## Sus scrofa UTP20 UTP20 small subunit processome component

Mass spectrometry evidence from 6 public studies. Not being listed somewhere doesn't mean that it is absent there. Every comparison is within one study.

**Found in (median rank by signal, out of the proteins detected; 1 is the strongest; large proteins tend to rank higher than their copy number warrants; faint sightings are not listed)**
* granulosa cells | #1700 of 3700 (2 studies, 1300 to 2200)
* peripheral blood mononuclear cells | #1600 of 2800 (1 study)
* pancreatic ductal organoids | #3100 of 8300 (1 study)
* anterior pituitary cells | #3800 of 6400 (1 study)
* pancreas | #3900 of 6900 (1 study)